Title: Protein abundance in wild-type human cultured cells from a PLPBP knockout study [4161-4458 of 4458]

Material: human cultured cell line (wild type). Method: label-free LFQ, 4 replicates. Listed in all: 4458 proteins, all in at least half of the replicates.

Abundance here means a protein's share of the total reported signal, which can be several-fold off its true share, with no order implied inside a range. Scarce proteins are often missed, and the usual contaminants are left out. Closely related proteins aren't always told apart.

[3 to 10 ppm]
gene_name	protein_name
ABHD17B	Alpha/beta hydrolase domain-containing protein 17B
ACSS2	Acetyl-coenzyme A synthetase, cytoplasmic
ADAM9	Disintegrin and metalloproteinase domain-containing protein 9
AGPAT1	1-acyl-sn-glycerol-3-phosphate acyltransferase alpha
AGTPBP1	Cytosolic carboxypeptidase 1
AHNAK2	Protein AHNAK2
ARAF	Serine/threonine-protein kinase A-Raf
ARID1B	AT-rich interactive domain-containing protein 1B
ARK2N	Protein ARK2N
ARL5B	ADP-ribosylation factor-like protein 5B
ARRB1	Beta-arrestin-1
ARV1	Protein ARV1
ASPM	Abnormal spindle-like microcephaly-associated protein
ATAT1	Alpha-tubulin N-acetyltransferase 1
ATG101	Autophagy-related protein 101
ATP6V0A2	V-type proton ATPase 116 kDa subunit a 2
AUH	Methylglutaconyl-CoA hydratase, mitochondrial
BRSK2	Serine/threonine-protein kinase BRSK2
CAMSAP2	Calmodulin-regulated spectrin-associated protein 2
CAPN7	Calpain-7
CCDC32	Coiled-coil domain-containing protein 32
CDKN2AIPNL	CDKN2AIP N-terminal-like protein
CENPH	Centromere protein H
CEP78	Centrosomal protein of 78 kDa
CERS6	Ceramide synthase 6
CHTF18	Chromosome transmission fidelity protein 18 homolog
CHTF8	Chromosome transmission fidelity protein 8 homolog
COA1	Cytochrome c oxidase assembly factor 1 homolog
COL6A3	Collagen alpha-3(VI) chain
COX20	Cytochrome c oxidase assembly protein COX20, mitochondrial
CRELD2	Protein disulfide isomerase CRELD2
CRTC1	CREB-regulated transcription coactivator 1
CRTC2	CREB-regulated transcription coactivator 2
CTU1	Cytoplasmic tRNA 2-thiolation protein 1
CUL4A	Cullin-4A
CUSTOS	Protein CUSTOS
DCAF11	DDB1- and CUL4-associated factor 11
DCLK1	Serine/threonine-protein kinase DCLK1
DCP2	m7GpppN-mRNA hydrolase
DNA2	DNA replication ATP-dependent helicase/nuclease DNA2
DNAJB14	DnaJ homolog subfamily B member 14
DNAJC12	DnaJ homolog subfamily C member 12
DNMBP	Dynamin-binding protein
DPH7	Diphthine methyltransferase
DPYSL3	DPYSL3 protein
E2F4	Transcription factor E2F4
EED	Polycomb protein EED
EIF4E3	Eukaryotic translation initiation factor 4E type 3
ELF2	ETS-related transcription factor Elf-2
EMC9	ER membrane protein complex subunit 9
EML1	Echinoderm microtubule-associated protein-like 1
EPPK1	Epiplakin
FAM20B	Glycosaminoglycan xylosylkinase
FAM83D	Protein FAM83D
FBXL12	F-box/LRR-repeat protein 12
FBXO44	F-box only protein 44
FKBP9	Peptidyl-prolyl cis-trans isomerase FKBP9
FOXK2	Forkhead box protein K2
FRG1	Protein FRG1
FTL	Ferritin light chain
GCC1	GRIP and coiled-coil domain-containing protein 1
GGT7	Glutathione hydrolase 7
GOSR2	Golgi SNAP receptor complex member 2
GPX1	Glutathione peroxidase 1
GRPEL2	GrpE protein homolog 2, mitochondrial
GUSB	Beta-glucuronidase
HDHD2	Haloacid dehalogenase-like hydrolase domain-containing protein 2
HEATR5A	HEAT repeat-containing protein 5A
HNRNPUL2	Heterogeneous nuclear ribonucleoprotein U-like protein 2
HSP90AB4P	Putative heat shock protein HSP 90-beta 4
IFT20	Intraflagellar transport protein 20 homolog
IFT52	Intraflagellar transport protein 52 homolog
INPP1	Inositol polyphosphate 1-phosphatase
INTS1	Integrator complex subunit 1
INTS6	Integrator complex subunit 6
IPO13	Importin-13
ITGAV	Integrin alpha-V
KLHL11	Kelch-like protein 11
KRT18	Keratin, type I cytoskeletal 18
LGALS1	Galectin-1
LRCH2	Leucine-rich repeat and calponin homology domain-containing protein 2
LRP1	Prolow-density lipoprotein receptor-related protein 1
LRRC8A	Volume-regulated anion channel subunit LRRC8A
MALT1	Mucosa-associated lymphoid tissue lymphoma translocation protein 1
MAP1A	Microtubule-associated protein 1A
MBNL3	Muscleblind-like protein 3
MED12	Mediator of RNA polymerase II transcription subunit 12
MOB4	MOB-like protein phocein
MOCS3	Adenylyltransferase and sulfurtransferase MOCS3
MTO1	5-taurinomethyluridine-[tRNA] synthase subunit MTO1, mitochondrial
MYO5A	Unconventional myosin-Va
NCEH1	Neutral cholesterol ester hydrolase 1
NDUFA1	NADH dehydrogenase [ubiquinone] 1 alpha subcomplex subunit 1
NKTR	NK-tumor recognition protein
NLRX1	NLR family member X1
NOTCH2	Neurogenic locus notch homolog protein 2
NPTN	Neuroplastin
NUDT12	NAD-capped RNA hydrolase NUDT12
NUP35	Nucleoporin NUP35
OSBPL6	Oxysterol-binding protein-related protein 6
PANK3	Pantothenate kinase 3
PBX2	Pre-B-cell leukemia transcription factor 2
PDZD8	PDZ domain-containing protein 8
PEX11B	Peroxisomal membrane protein 11B
PHF8	Histone lysine demethylase PHF8
PHYH	Phytanoyl-CoA dioxygenase, peroxisomal
PIAS2	E3 SUMO-protein ligase PIAS2
PIK3C2A	Phosphatidylinositol 4-phosphate 3-kinase C2 domain-containing subunit alpha
PLEKHA5	Pleckstrin homology domain-containing family A member 5
POP5	Ribonuclease P/MRP protein subunit POP5
PRKD1	Serine/threonine-protein kinase D1
PTPRS	Receptor-type tyrosine-protein phosphatase S
PUM2	Pumilio homolog 2
PUS3	tRNA pseudouridine(38/39) synthase
RABEP2	Rab GTPase-binding effector protein 2
RABGAP1L	Rab GTPase-activating protein 1-like
RABL2B/RABL2A	Rab-like protein 2B
RAPH1	Ras-associated and pleckstrin homology domains-containing protein 1
RASAL2	Ras GTPase-activating protein nGAP
RECQL5	ATP-dependent DNA helicase Q5
RILPL1	RILP-like protein 1
RMND5A	E3 ubiquitin-protein transferase RMND5A
RNF138	E3 ubiquitin-protein ligase RNF138
RNF220	E3 ubiquitin-protein ligase RNF220
RPAP2	Putative RNA polymerase II subunit B1 CTD phosphatase RPAP2
RPUSD4	Pseudouridylate synthase RPUSD4, mitochondrial
SCML2	Sex comb on midleg-like protein 2
SDE2	Splicing regulator SDE2
SELENOI	Ethanolaminephosphotransferase 1
SELENOO	Protein adenylyltransferase SelO, mitochondrial
SEPHS2	Selenide, water dikinase 2
SFSWAP	Splicing factor, suppressor of white-apricot homolog
SFT2D3	Vesicle transport protein SFT2C
SLC29A1	Equilibrative nucleoside transporter 1
SLC44A1	Choline transporter-like protein 1
SPAG1	Sperm-associated antigen 1
STARD3	StAR-related lipid transfer protein 3
STX16	Syntaxin-16
TANGO6	Transport and Golgi organization protein 6 homolog
TBC1D2B	TBC1 domain family member 2B
TCP11L1	T-complex protein 11-like protein 1
TDP1	Tyrosyl-DNA phosphodiesterase 1
TIMM22	Mitochondrial import inner membrane translocase subunit Tim22
TLE1	Transducin-like enhancer protein 1
TLK1	Serine/threonine-protein kinase tousled-like 1
TMEM245	Transmembrane protein 245
TMEM41B	Transmembrane protein 41B
TPM3	Tropomyosin alpha-3 chain
TPRG1L	Tumor protein p63-regulated gene 1-like protein
TRAPPC1	Trafficking protein particle complex subunit 1
TRMT11	tRNA (guanine(10)-N(2))-methyltransferase TRMT11
TRNAU1AP	tRNA selenocysteine 1-associated protein 1
TSR3	18S rRNA aminocarboxypropyltransferase
TYW1	S-adenosyl-L-methionine-dependent tRNA 4-demethylwyosine synthase TYW1
UBE2J1	Ubiquitin-conjugating enzyme E2 J1
UNK	RING finger protein unkempt homolog
UQCRH/UQCRHL	Cytochrome b-c1 complex subunit 6, mitochondrial
VANGL1	Vang-like protein 1
VPS26C	Vacuolar protein sorting-associated protein 26C
WBP4	WW domain-binding protein 4
WDR45	WD repeat domain phosphoinositide-interacting protein 4
YY1	Transcriptional repressor protein YY1
ZFTRAF1	Zinc finger TRAF-type-containing protein 1
ZNF574	Zinc finger protein 574
ZNF706	Zinc finger protein 706

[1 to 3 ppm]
symbol	protein_name
ACBD7	Acyl-CoA-binding domain-containing protein 7
ACTR5	Actin-related protein 5
AKAP11	A-kinase anchor protein 11
AKAP8	A-kinase anchor protein 8
ANKRD40	Ankyrin repeat domain-containing protein 40
ANXA1	Annexin A1
ASAP1	Arf-GAP with SH3 domain, ANK repeat and PH domain-containing protein 1
BAZ1A	Bromodomain adjacent to zinc finger domain protein 1A
BBS2	BBSome complex member BBS2
BCL2L12	Bcl-2-like protein 12
BICC1	Protein bicaudal C homolog 1
BLOC1S3	Biogenesis of lysosome-related organelles complex 1 subunit 3
BRCA1	Breast cancer type 1 susceptibility protein
BTN2A1	Butyrophilin subfamily 2 member A1
C1orf198	Uncharacterized protein C1orf198
C3orf38	Uncharacterized protein C3orf38
CARMIL1	F-actin-uncapping protein LRRC16A
CEP350	Centrosome-associated protein 350
CHAF1A	Chromatin assembly factor 1 subunit A
CIC	Protein capicua homolog
CLASRP	CLK4-associating serine/arginine rich protein
CPSF1	Cleavage and polyadenylation specificity factor subunit 1
DDX59	Probable ATP-dependent RNA helicase DDX59
DENND11	DENN domain-containing protein 11
DNAAF2	Protein kintoun
DNAJB4	DnaJ homolog subfamily B member 4
DNAJC17	DnaJ homolog subfamily C member 17
DSCC1	Sister chromatid cohesion protein DCC1
DUS2	tRNA-dihydrouridine(20) synthase [NAD(P)+]-like
DYM	Dymeclin
EDEM3	ER degradation-enhancing alpha-mannosidase-like protein 3
EIF2AK4	eIF-2-alpha kinase GCN2
EPHA4	Ephrin type-A receptor 4
ERCC1	DNA excision repair protein ERCC-1
FAM241A	Uncharacterized protein FAM241A
GFER	FAD-linked sulfhydryl oxidase ALR
GLCCI1	Glucocorticoid-induced transcript 1 protein
GTF2H4	General transcription factor IIH subunit 4
HELB	DNA helicase B
HMG20A	High mobility group protein 20A
IFT46	Intraflagellar transport protein 46 homolog
IGSF8	Immunoglobulin superfamily member 8
INPP4A	Inositol polyphosphate-4-phosphatase type I A
INTS5	Integrator complex subunit 5
IQSEC1	IQ motif and SEC7 domain-containing protein 1
KAT2A	Histone acetyltransferase KAT2A
KCTD5	BTB/POZ domain-containing protein KCTD5
KIF3B	Kinesin-like protein KIF3B
KLF16	Krueppel-like factor 16
KLHL22	Kelch-like protein 22
KRT8	Keratin, type II cytoskeletal 8
LAMB2	Laminin subunit beta-2
LONRF2	LON peptidase N-terminal domain and RING finger protein 2
MCU	Calcium uniporter protein, mitochondrial
MDC1	Mediator of DNA damage checkpoint protein 1
MEAK7	MTOR-associated protein MEAK7
MEIS1	Homeobox protein Meis1
MELK	Maternal embryonic leucine zipper kinase
METTL5	rRNA N(6)-adenosine-methyltransferase METTL5
MICAL3	[F-actin]-monooxygenase MICAL3
MINK1	Misshapen-like kinase 1
MNAT1	CDK-activating kinase assembly factor MAT1
MOCOS	Molybdenum cofactor sulfurase
MRPS12	Small ribosomal subunit protein uS12m
MSMO1	Methylsterol monooxygenase 1
MSRB3	Methionine-R-sulfoxide reductase B3
MTM1	Myotubularin
MTMR12	Myotubularin-related protein 12
MXRA7	Matrix-remodeling-associated protein 7
NABP2	SOSS complex subunit B1
NDE1	Nuclear distribution protein nudE homolog 1
NOPCHAP1	NOP protein chaperone 1
NUP98	Nuclear pore complex protein Nup98-Nup96
NVL	Nuclear valosin-containing protein-like
PARP2	Poly [ADP-ribose] polymerase 2
PCIF1	mRNA (2'-O-methyladenosine-N(6)-)-methyltransferase
PDZD11	PDZ domain-containing protein 11
PHKA1	Phosphorylase b kinase regulatory subunit alpha, skeletal muscle isoform
PIKFYVE	1-phosphatidylinositol 3-phosphate 5-kinase
PLXDC2	Plexin domain-containing protein 2
PODXL2	Podocalyxin-like protein 2
PROCR	Endothelial protein C receptor
PSIP1	PC4 and SFRS1-interacting protein
RAB22A	Ras-related protein Rab-22A
RAD9A	Cell cycle checkpoint control protein RAD9A
RBM23	Probable RNA-binding protein 23
RBM28	RNA-binding protein 28
RHOB	Rho-related GTP-binding protein RhoB
RMC1	Regulator of MON1-CCZ1 complex
ROBO1	Roundabout homolog 1
RPUSD3	Mitochondrial mRNA pseudouridine synthase RPUSD3
RTN4IP1	NAD(P)H oxidoreductase RTN4IP1, mitochondrial
SEC14L1	SEC14-like protein 1
SETDB1	Histone-lysine N-methyltransferase SETDB1
SIKE1	Suppressor of IKBKE 1
SIX1/SIX2	Homeobox protein SIX1
SLC27A2	Long-chain fatty acid transport protein 2
SPNS1	Protein spinster homolog 1
STAT2	Signal transducer and activator of transcription
STIM2	Stromal interaction molecule 2
STK25	Serine/threonine-protein kinase 25
SUPT3H	Transcription initiation protein SPT3 homolog
SYNJ1	Synaptojanin-1
TAF6	Transcription initiation factor TFIID subunit 6
TANC1	Protein TANC1
TRAPPC6A	Trafficking protein particle complex subunit 6A
TUT1	Speckle targeted PIP5K1A-regulated poly(A) polymerase
TUT7	Terminal uridylyltransferase 7
TVP23B/TVP23C	Golgi apparatus membrane protein TVP23 homolog B
UBR2	E3 ubiquitin-protein ligase UBR2
URGCP	Up-regulator of cell proliferation
USP1	Ubiquitin carboxyl-terminal hydrolase 1
USP25	Ubiquitin carboxyl-terminal hydrolase 25
VPS37B	Vacuolar protein sorting-associated protein 37B
VPS41	Vacuolar protein sorting-associated protein 41 homolog
VRK2	Serine/threonine-protein kinase VRK2
WDR43	WD repeat-containing protein 43
WDR47	WD repeat-containing protein 47
WDR81	WD repeat-containing protein 81
WIPF2	WAS/WASL-interacting protein family member 2
YPEL5	Protein yippee-like 5
YTHDC1	YTH domain-containing protein 1
ZBTB10	Zinc finger and BTB domain-containing protein 10
ZFYVE19	Abscission/NoCut checkpoint regulator

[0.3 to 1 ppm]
gene	name
DYNC2I1	Cytoplasmic dynein 2 intermediate chain 1
FHIT	Bis(5'-adenosyl)-triphosphatase
NBEA	Neurobeachin
PLEKHA1	Pleckstrin homology domain-containing family A member 1
PLEKHA3	Pleckstrin homology domain-containing family A member 3
SLTM	SAFB-like transcription modulator
SMARCAL1	SWI/SNF-related matrix-associated actin-dependent regulator of chromatin subfamily A-like protein 1
THOC6	THO complex subunit 6
ZNF316	Zinc finger protein 316